Title: TG 18:1_36:2

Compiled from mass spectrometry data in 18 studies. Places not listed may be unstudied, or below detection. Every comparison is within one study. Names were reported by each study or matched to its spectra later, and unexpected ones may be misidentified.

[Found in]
  blood plasma (Homo sapiens)  4 studies
  liver (Mus musculus)  2 studies
  blood plasma (Mus musculus)  2 studies
  blood serum (Bos taurus)  1 study
  melanoma xenograft tumor (Homo sapiens with Mus musculus)  1 study
  blood serum (Homo sapiens)  1 study
  adipose stem cells (Homo sapiens)  1 study
  umbilical cord blood plasma (Homo sapiens)  1 study
  MCF-7 cells (Homo sapiens)  1 study
  T-47D cells (Homo sapiens)  1 study
  A549 cells (Homo sapiens)  1 study
  T3M4 cells (Homo sapiens)  1 study
  bone marrow-derived macrophages (Mus musculus)  1 study
  liver tumor (Mus musculus)  1 study
  liver (Rattus norvegicus)  1 study

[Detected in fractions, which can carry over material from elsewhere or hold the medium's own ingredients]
  SH-SY5Y cells, endolysosomes (Homo sapiens)  1 study

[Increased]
  plasma of mice bearing WM47 human melanoma xenografts | long-chain triglyceride ketogenic diet vs control diet | 1.7× (n=7)
  blood plasma of adult male FVB/NJ mice | streptozotocin-induced diabetes (16 weeks) vs non-diabetic vehicle | 4.4× (n=6)
  bone marrow-derived macrophages from male C57BL/6J mice | acetylated LDL preload vs untreated | 7.3× (n=4)
  bone marrow-derived macrophages from male C57BL/6J mice | TLR2 ligand (48 h) vs untreated | 2.1× (n=4)
  bone marrow-derived macrophages from male C57BL/6J mice | TLR3 ligand (48 h) vs untreated | 16× (n=4)
  bone marrow-derived macrophages from male C57BL/6J mice | TLR4 ligand (48 h) vs untreated | 42× (n=4); this study has 7 more such comparisons
  bone marrow-derived macrophages differentiated in culture from C57BL/6J mice | TLR3 ligand (24 h) vs untreated | 2.2× (n=4)
  bone marrow-derived macrophages differentiated in culture from C57BL/6J mice | TLR4 ligand (24 h) vs untreated | 1.7× (n=4)
  bone marrow-derived macrophages differentiated in culture from C57BL/6J mice | TLR2 ligand (48 h) vs untreated | 2.4× (n=4)
  bone marrow-derived macrophages differentiated in culture from C57BL/6J mice | TLR3 ligand (48 h) vs untreated | 9.4× (n=4); this study has 3 more such comparisons
  bone marrow-derived macrophages from C57BL/6J mice | TLR2 ligand (48 h) vs untreated, wild type | 3.4× (n=4)
  bone marrow-derived macrophages from C57BL/6J mice | TLR3 ligand (48 h) vs untreated, wild type | 5.8× (n=3)
  bone marrow-derived macrophages from C57BL/6J mice | TLR4 ligand (48 h) vs untreated, wild type | 8.8× (n=4)
  bone marrow-derived macrophages from C57BL/6J mice | TLR2 ligand (48 h) vs untreated, TRIF knockout | 3× (n=4)
  bone marrow-derived macrophages from C57BL/6J mice | TLR4 ligand (48 h) vs untreated, TRIF knockout | 7.7× (n=3)
  bone marrow-derived macrophages from C57BL/6J mice | TLR2 ligand (48 h) vs untreated | 3.1× (n=4)
  bone marrow-derived macrophages from C57BL/6J mice | TLR3 ligand (48 h) vs untreated | 18× (n=4)
  bone marrow-derived macrophages from C57BL/6J mice | TLR4 ligand (48 h) vs untreated | 10× (n=4)
  bone marrow-derived macrophages from C57BL/6J mice | TLR7 ligand (48 h) vs untreated | 9.6× (n=4)
  bone marrow-derived macrophages from C57BL/6J mice | TLR9 ligand (48 h) vs untreated | 5.1× (n=4)
  bone marrow-derived macrophages from C57BL/6J mice, wild-type | interferon-gamma vs untreated | 2× (n=4)
  bone marrow-derived macrophages from C57BL/6J mice, wild-type | TLR3 ligand vs untreated | 4.8× (n=4)
  bone marrow-derived macrophages from C57BL/6J mice, wild-type | TLR4 ligand vs untreated | 3× (n=4)
  bone marrow-derived macrophages from C57BL/6J mice, wild-type | TLR4 ligand plus interferon-gamma vs untreated | 6.4× (n=4); this study has 3 more such comparisons
  liver of adult male C57BL/6N mice | high fat diet vs control diet, both PBS injected | 7.9× (n=4)
  liver of adult male mice | chronic 10% CCl4 vs olive oil control | 2.3× (n=6)
  human MCF-7 breast cancer cells | giredestrant plus palbociclib (7 days) vs DMSO | 2× (n=4)

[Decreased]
  human MCF-7 breast cancer cells | giredestrant (14 days) vs DMSO | 2.7× (n=4)
  human T-47D breast cancer cells | giredestrant (1 nM, 7 days) vs DMSO | 1.8× (n=4)
  human T-47D breast cancer cells | giredestrant plus palbociclib (7 days) vs DMSO | 3.3× (n=4)